**Homo sapiens IGHV3-16 Probable non-functional immunoglobulin heavy variable 3-16 [A0A0C4DH30]**

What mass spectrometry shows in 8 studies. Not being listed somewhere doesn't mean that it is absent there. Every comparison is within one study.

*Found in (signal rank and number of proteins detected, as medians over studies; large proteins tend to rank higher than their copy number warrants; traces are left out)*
- blood plasma | no. 390 of 640 (5 studies, 160 to 710)
- tear fluid | no. 1200 of 2100 (2 studies, 980 to 1400)

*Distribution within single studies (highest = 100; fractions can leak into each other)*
- fractions of blood plasma: whole 100

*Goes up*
- full-thickness skin biopsies from leg wounds of healthy older adults; 2 days after wounding vs 1 day after wounding: 1.4x (n=14)
- full-thickness skin biopsies from leg wounds of healthy older adults; 7 days after wounding vs 1 day after wounding: 1.5x (n=14)